== Diacylglycerol O-acyltransferase 1 (Dgat1) in Mus musculus [Q9Z2A7] ==

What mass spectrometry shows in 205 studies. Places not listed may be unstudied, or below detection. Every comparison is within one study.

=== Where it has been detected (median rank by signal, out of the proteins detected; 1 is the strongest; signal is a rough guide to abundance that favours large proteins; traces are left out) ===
- adipose tissue  rank 370 of 6500 (1 study)
- 3T3-L1 adipocytes  rank 300 of 2200 (1 study)
- gonadal white adipocytes  rank 740 of 7600 (1 study)
- brown adipose tissue  rank 610 of 4300 (11 studies, middle half 550 to 870)
- small intestine epithelium  rank 760 of 4200 (2 studies, 520 to 990)
- gonadal white adipose tissue  rank 380 of 1000 (1 study)
- intestinal villus  rank 420 of 1000 (1 study)
- γδT17 cells  rank 1000 of 6100 (1 study)
- gonadal adipose tissue  rank 1100 of 6400 (1 study)
- lung neutrophils  rank 910 of 4200 (1 study)
- subcutaneous adipose tissue  rank 1100 of 6200 (2 studies, 600 to 1600)
- Hoxb8-derived neutrophils  rank 890 of 3900 (1 study)
- ileum  rank 1200 of 6100 (1 study)
- intestine  rank 1300 of 6000 (4 studies, 660 to 3200)
- subcutaneous white adipose tissue  rank 1400 of 6100 (3 studies, 1200 to 1800)
- lymph node fibroblastic reticular cells  rank 950 of 2800 (1 study)
- visceral adipose tissue  rank 1500 of 6300 (2 studies, 690 to 2400)
- epididymal white adipose tissue  rank 1400 of 4800 (5 studies, 920 to 3000)
- jejunum  rank 1500 of 5400 (3 studies, 1100 to 2100)
- small intestine  rank 1700 of 6900 (1 study)
- liver-recruited macrophages  rank 1400 of 4600 (1 study)
- bone marrow neutrophils  rank 1500 of 4100 (2 studies, 1000 to 1900)
- pancreas  rank 2100 of 7400 (2 studies, 1700 to 2600)
- Th17 cells  rank 1400 of 3100 (1 study)
- intestinal organoids  rank 1800 of 4600 (3 studies, 1100 to 2700)
- blood myeloid cells  rank 2100 of 6000 (1 study)
- oocytes and preimplantation embryos  rank 1400 of 2600 (1 study)
- synovial fluid cells  rank 1600 of 3100 (1 study)
- oocytes  rank 1700 of 3700 (3 studies, 1400 to 3900)
- pancreatic cancer cells  rank 2600 of 7100 (1 study)
- blood basophils  rank 1900 of 3700 (1 study)
- full-grown oocytes  rank 1800 of 3400 (1 study)
- pulmonary artery smooth muscle cells  rank 1500 of 2200 (1 study)
- aorta  rank 2300 of 4800 (1 study)
- microglia  rank 3200 of 7400 (3 studies, 310 to 3400)
- mesangial cells  rank 2200 of 3500 (1 study)
- liver  rank 2800 of 5400 (52 studies, middle half 2100 to 3400)
- kidney  rank 3100 of 6600 (8 studies, middle half 2400 to 4300)
- thoracic aorta  rank 3400 of 7900 (1 study)
- colon epithelium (Mus musculus with Citrobacter rodentium)  rank 3100 of 6300 (1 study)
- spinal cord macrophages  rank 3600 of 8400 (1 study)
- podocytes  rank 2300 of 3500 (1 study)
- intestinal epithelial cells  rank 3400 of 7300 (1 study)
- cultured microglia  rank 3300 of 7000 (1 study)
- gastric epithelial cells  rank 2700 of 4400 (1 study)
- submandibular gland  rank 2500 of 3900 (1 study)
- cortex  rank 3300 of 6700 (1 study)
- heart  rank 2900 of 5100 (4 studies, 1800 to 4300)
- late 2-cell embryo  rank 3000 of 5200 (2 studies, 2900 to 3100)
- round spermatids  rank 3500 of 7000 (1 study)
- retina  rank 2800 of 4500 (3 studies, 2500 to 5000)
- pancreatic cancer organoids  rank 3000 of 5100 (1 study)
- late 1-cell embryo  rank 3000 of 5200 (2 studies)
- BV-2 cells  rank 3800 of 8100 (1 study)
- glomerular endothelial cells  rank 2700 of 4000 (1 study)
- stomach  rank 3800 of 7700 (1 study)
- naive CD4+ T cells  rank 2900 of 4500 (1 study)
- cardiac outflow tract  rank 3400 of 6200 (1 study)
- hepatocytes  rank 3600 of 7100 (2 studies, 2600 to 4700)
- corpus callosum  rank 2900 of 4500 (1 study)
- Paneth cells  rank 3000 of 4600 (1 study)
- calvarial osteoblasts  rank 3200 of 4800 (1 study)
- spermatocytes  rank 3900 of 7000 (1 study)
- lung  rank 4100 of 7400 (6 studies, 3000 to 5700)
- peritoneal macrophages  rank 4000 of 6800 (1 study)
- Th2 cells  rank 4100 of 7200 (1 study)
- splenic red pulp macrophages  rank 3900 of 6400 (1 study)
- immortalized bone marrow-derived macrophages  rank 3900 of 6300 (1 study)
- embryonic fibroblasts  rank 4000 of 6900 (8 studies, middle half 2500 to 4500)
- liver sinusoidal endothelial cells  rank 3900 of 6500 (1 study)
- B16 cells  rank 3700 of 5600 (1 study)
- NIH-3T3 cells  rank 4100 of 6800 (1 study)
- cancer-associated fibroblasts  rank 3700 of 5500 (1 study)
- proximal colon  rank 3900 of 5900 (1 study)
- testis  rank 4000 of 6200 (2 studies, 3500 to 4500)
- fibroblasts  rank 4600 of 7900 (1 study)
- J774A.1 cells  rank 4000 of 5900 (1 study)
- cerebral cortex  rank 4400 of 7200 (3 studies, 2200 to 4800)
- kidney glomerulus  rank 4800 of 8800 (1 study)
- colon  rank 4700 of 8200 (2 studies, 4600 to 4800)
- muscle stem cells  rank 4300 of 6900 (1 study)
- distal colon  rank 4100 of 6000 (1 study)
- embryonic stem cells  rank 4500 of 6800 (4 studies, 3700 to 5400)
- colon epithelial cells  rank 4500 of 6800 (3 studies, 2900 to 5100)
- hepatoma cells  rank 5100 of 8600 (1 study)
- CD8+ T cells  rank 4700 of 7100 (3 studies, 4600 to 4800)
- ovary  rank 4900 of 7900 (1 study)
- spermatogonia  rank 4800 of 7300 (1 study)
- B16-F10 cells  rank 4900 of 7400 (1 study)
- ML-1 cells  rank 4800 of 7000 (1 study)
- brain  rank 5200 of 8300 (5 studies, 3700 to 7000)
- dorsal root ganglion  rank 5200 of 7900 (3 studies, 3500 to 5400)
- MIN6 cells  rank 5400 of 8300 (1 study)
- thalamus  rank 5600 of 8800 (1 study)
- spleen  rank 5500 of 8300 (3 studies, 4700 to 5500)
- glomeruli  rank 6500 of 9700 (1 study)

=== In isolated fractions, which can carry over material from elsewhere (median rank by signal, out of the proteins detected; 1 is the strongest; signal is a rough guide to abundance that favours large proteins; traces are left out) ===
- intestinal organoids, mitochondria  rank 370 of 2700 (1 study)
- intestine, integral membranes  rank 340 of 1900 (1 study)
- adipocytes, extracellular vesicles  rank 340 of 1800 (1 study)
- brown adipocytes, mitochondria  rank 620 of 3200 (1 study)
- gonadal white adipocytes, culture medium  rank 1700 of 6900 (1 study)

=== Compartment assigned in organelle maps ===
- endoplasmic reticulum and golgi apparatus  E14TG2a cells

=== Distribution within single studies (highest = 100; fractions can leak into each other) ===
- liver 100, kidney 44, brain 27
- intestinal villus 100, intestinal smooth muscle 32, intestinal crypt (Paneth cell-enriched) 7
- liver 100, kidney 70, brain 47
- gonadal adipose tissue 100, subcutaneous white adipose tissue 92, small intestine 22, bone marrow 12, down to large intestine 8
- fractions of 4T1 cells: 2800 g pellet 100, motile vesicles 61, blebbisomes 52, large extracellular vesicles 28

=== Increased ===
- Myc knockout vs control [splenic follicular B cells from mice, sorted and activated in culture with anti-IgM and IL-4 for 24 h]: 5.5× (n=3)
- MYCi361 vs untreated, both activated [primary B cells from mouse lymph nodes]: 3× (n=3)
- 4 weeks vs 1 week of age [brain of C57BL/6J mice]: 1.6× (n=9)
- 24 h starvation vs untreated [cultured Kras-driven mouse cancer cells (PMXS vector control line)]: 1.4× (n=3)
- FOXK1 overexpression vs empty vector, non-stimulated [primary CD4+ T cells from mice transduced with a Foxk1 vector vs primary CD4+ T cells from mice transduced with an empty vector]: 2.5× (n=4)
- Usp30 knockout vs wild type, IL-2 maintained [in vitro activated cytotoxic T lymphocytes from mouse, maintained in IL-2]: 1.7× (n=4)
- Usp30 knockout vs wild type, both restimulated with anti-CD3 for 4.5 h [in vitro activated cytotoxic T lymphocytes from mouse, maintained in IL-2]: 1.8× (n=4)
- Usp30 knockout vs wild type, both restimulated with anti-CD3 for 4.5 h plus cycloheximide [in vitro activated cytotoxic T lymphocytes from mouse, maintained in IL-2]: 1.6× (n=4)
- CYLD-deficient vs wild-type, day 3 of reprogramming [mouse embryonic fibroblasts and early iPSC colonies during reprogramming with Yamanaka factors]: 2× (n=3)
- CYLD-deficient vs wild-type, day 4 of reprogramming [mouse embryonic fibroblasts and early iPSC colonies during reprogramming with Yamanaka factors]: 1.7× (n=3)
- Elp3 knockout vs control, both with 50 nM rapamycin [mouse EPP2 pancreatic cancer cells with doxycycline-induced Cas9]: 2.1× (n=5)
- day 4 neutrophils vs day 0 progenitors, control cells [neutrophils differentiated from mouse Hoxb8 cells for 4 days vs mouse Hoxb8 cell-derived progenitors, before differentiation]: 32× (n=3)
- differentiated enterocyte-like state (Wnt inhibition with IWP-2) vs crypt-like state (Wnt stimulation with CHIR99021) [mini-gut organoids grown from mouse Lgr5+ intestinal stem cells in Matrigel]: 11× (n=3)
- differentiated (Wnt inhibition, IWP-2) vs crypt-like (Wnt stimulation, CHIR99021) [mini-gut organoids grown in Matrigel from mouse Lgr5+ intestinal stem cells]: 11× (n=3)
- Foxn1 overexpression vs GFP control, both in hypoxia [cultured mouse keratinocytes co-cultured with dermal fibroblasts]: 1.7×
- 4 weeks vs 1 week of age [kidney of C57BL/6J mice]: 1.5× (n=10)
- late 1-cell embryo vs MII oocyte [mouse oocytes and preimplantation embryos]: 1.6× (n=3)
- Slc6a6 (TauT) knockout vs wild type [Lin-negative leukemia stem cells sorted from spleens of leukemic mice]: 2.2× (n=5)
- IL-4 vs untreated [cultured primary mouse mast cells]: 1.8× (n=4)
- IgE and IL-4 vs untreated [cultured primary mouse mast cells]: 1.8× (n=4)
- IgE and IL-33 vs untreated [cultured primary mouse mast cells]: 2.4× (n=4)
- IL-4 and IL-33 vs untreated [cultured primary mouse mast cells]: 2.6× (n=4)
- IgE, IL-4 and IL-33 vs untreated [cultured primary mouse mast cells]: 3.1× (n=4)
- Pkp2 conditional knockout vs control [right ventricle of mice]: 1.4× (n=5)
- dietary restriction vs ad libitum feeding [small intestinal crypts of young mice]: 1.8× (n=4)
- zygotene vs leptotene spermatocytes [sorted male germ cells from mouse testis]: 2.4× (n=3)
- cold (5 °C) vs thermoneutral (30 °C), 3 weeks [subcutaneous white adipose tissue of male C57BL/6J mice]: 1.6× (n=5)

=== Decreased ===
- Lactobacillus reuteri lysate vs untreated, day 8 of differentiation [3T3-L1 adipocytes differentiated in culture]: 2.4× (n=4)
- 8-cell embryo vs 4-cell embryo [mouse oocytes and preimplantation embryos]: 1.8× (n=3)
- obese vs lean mice, ultracentrifugation-isolated AdEVs [adipocyte-derived extracellular vesicles from epididymal white adipose tissue of male C57BL/6J mice, isolated by ultracentrifugation]: 2× (n=4)
- activated vs naive [primary B cells from mouse lymph nodes]: 1.6× (n=3)
- anti-CD40 (40 h) vs naive [B cells purified from lymph nodes of adult C57BL/6 mice]: 2.4× (n=3)
- anti-CD40 + IL-4 (40 h) vs naive [B cells purified from lymph nodes of adult C57BL/6 mice]: 3.7× (n=3)
- anti-IgM + anti-CD40 (40 h) vs naive [B cells purified from lymph nodes of adult C57BL/6 mice]: quantified only in naive (n=3)
- anti-IgM + anti-CD40 + IL-4 (40 h) vs naive [B cells purified from lymph nodes of adult C57BL/6 mice]: 3.6× (n=3)
- anti-IgM + IL-4 (40 h) vs naive [B cells purified from lymph nodes of adult C57BL/6 mice]: 4× (n=3)
- high-fat diet vs normal chow diet [interscapular brown adipose tissue of mice]: 1.3× (n=4)
- CD3/CD28 stimulation for 48 h vs not stimulated, Foxk1 knockout [CD8+ T cells from wild-type mice]: 4× (n=4)
- wild-type C. rodentium-attached cells (6 dpi) vs uninfected [EpCAM+ colonic epithelial cells sorted from distal colon of C57BL/6 mice]: 1.3× (n=3)
- 48 h of epiblast-like cell induction vs untreated [mouse embryonic stem cells (E14TG2a) differentiated towards epiblast-like cells]: 2.1× (n=4)
- 72 h of epiblast-like cell induction vs untreated [mouse embryonic stem cells (E14TG2a) differentiated towards epiblast-like cells]: 2.4× (n=4)
- 8 weeks high-fat diet vs 8 weeks regular chow [epididymal visceral white adipose tissue of mice]: 2.7× (n=5)
- 4 weeks high-fat diet then 4 weeks chow vs 8 weeks regular chow [epididymal visceral white adipose tissue of mice]: 2.8× (n=5)
- medium from Atg7 knockout adipocytes vs medium from wild type adipocytes, both on high-fat diet [medium conditioned for 24 h by gonadal white adipose tissue adipocytes from high-fat-diet-fed mice]: 2.2× (n=4)
- wild-type Citrobacter rodentium infection vs uninfected [intestinal epithelial cells isolated from the colon of mice]: 1.4× (n=2)
- SEKI melanoma xenograft cachexia vs tumour-free controls, females [liver of BALB/c nude mice]: 1.3× (n=2)
- CCl4 vs olive oil control [liver of male C57BL/6 mice]: 1.4× (n=3)
- low arginine vs normal arginine medium, both with DMSO [mouse MBEC4 brain microvascular endothelial cells]: 1.5× (n=3)
- round spermatids vs late diplotene spermatocytes [sorted male germ cells from mouse testis]: 1.9× (n=3)
- IRE1 knockout vs wild type [murine T cells]: 1.5× (n=3)
- Stat3 S727 mutant vs wild type [in vitro differentiated Th17 T cells from mouse]: 3.5× (n=4)

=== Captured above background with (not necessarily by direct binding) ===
- UV cross-linked vs non-cross-linked, wild type [RNA-bound peptides from brain cells of 12-week-old wild-type and R6/2 Huntington's disease model mice]: quantified only in WT UV (n=5)
- UV cross-linked vs non-cross-linked, R6/2 model [RNA-bound peptides from brain cells of 12-week-old wild-type and R6/2 Huntington's disease model mice]: quantified only in HD UV (n=5)
- PSD95 intrabody-TurboID vs control TurboID, AppNL-G-F mice, 1 month [biotinylated proteins captured from hippocampal CA1 pyramidal neurons of mice]: 2.3× (n=4)

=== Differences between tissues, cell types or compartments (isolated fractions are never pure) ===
- MoVes vs large EVs [extracellular vesicles from mouse 4T1 breast cancer cells]: 1.7× higher (n=3)
- crypt region (Paneth cell-enriched) vs villi [laser-capture microdissected regions of mouse small intestine]: 15× lower (n=3)
- villi vs crypts, both pair-fed [Mus musculus]: 3.9× higher (n=7)
- kidney vs brain [Mus musculus]: 1.6× higher (n=2)
- kidney vs liver, ZT4 [Mus musculus nuclear extract]: 3.3× lower (n=3)
- Lgr5-high cells vs Lgr5-low cells [Mus musculus]: 1.6× lower (n=12)
- liver vs brain [Mus musculus]: 3.8× higher (n=2)
- liver vs brain [Mus musculus]: 2.1× higher (n=2)
- lung vs liver, ZT10 [Mus musculus nuclear extract]: 5.4× lower (n=3)
- epithelial cell-enriched fraction vs whole jejunum tissue [Mus musculus]: 1.8× higher (n=9)

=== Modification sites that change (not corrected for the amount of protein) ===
- S17 phosphorylation (Q9Z2A7): BCNU and auranofin (2 h) vs untreated, both without insulin [3T3-L1 adipocytes differentiated in culture from fibroblasts]: 1.6× higher (n=4)
- S17 phosphorylation (Q9Z2A7): chronic insulin vs untreated, both insulin-stimulated [mouse 3T3-L1 adipocytes differentiated in culture]: 3.4× lower (n=4)
- S20 phosphorylation (Q9Z2A7): insulin stimulation vs no insulin, both untreated [3T3-L1 adipocytes differentiated in culture from fibroblasts]: 1.6× higher (n=4)
- S20 phosphorylation (Q9Z2A7): chronic insulin vs untreated, both insulin-stimulated [mouse 3T3-L1 adipocytes differentiated in culture]: 2.5× lower (n=4)
- S20 phosphorylation (Q9Z2A7): dexamethasone vs untreated, both insulin-stimulated [mouse 3T3-L1 adipocytes differentiated in culture]: 1.8× lower (n=4)
- S20 phosphorylation (Q9Z2A7): TNF vs untreated, both insulin-stimulated [mouse 3T3-L1 adipocytes differentiated in culture]: 1.6× lower (n=4)
- S20 phosphorylation (Q9Z2A7): antimycin A vs untreated, both insulin-stimulated [mouse 3T3-L1 adipocytes differentiated in culture]: 1.7× lower (n=4)
- S20 phosphorylation (Q9Z2A7): dexamethasone vs untreated, both unstimulated [mouse 3T3-L1 adipocytes differentiated in culture]: 2.1× lower (n=4)
- S40 phosphorylation (Q9Z2A7): chronic insulin vs untreated, both insulin-stimulated [mouse 3T3-L1 adipocytes differentiated in culture]: 2.6× lower (n=4)
- S40 phosphorylation (Q9Z2A7): dexamethasone vs untreated, both insulin-stimulated [mouse 3T3-L1 adipocytes differentiated in culture]: 2× lower (n=4)
- S40 phosphorylation (Q9Z2A7): TNF vs untreated, both insulin-stimulated [mouse 3T3-L1 adipocytes differentiated in culture]: 1.9× lower (n=4)
- S40 phosphorylation (Q9Z2A7): dexamethasone vs untreated, both unstimulated [mouse 3T3-L1 adipocytes differentiated in culture]: 2.4× lower (n=4)
- S40 phosphorylation (Q9Z2A7): TNF vs untreated, both unstimulated [mouse 3T3-L1 adipocytes differentiated in culture]: 2.7× lower (n=4)
- S67 phosphorylation (Q9Z2A7): long-acting glucagon analogue vs vehicle, chow diet [liver of mice]: 8.4× higher (n=4)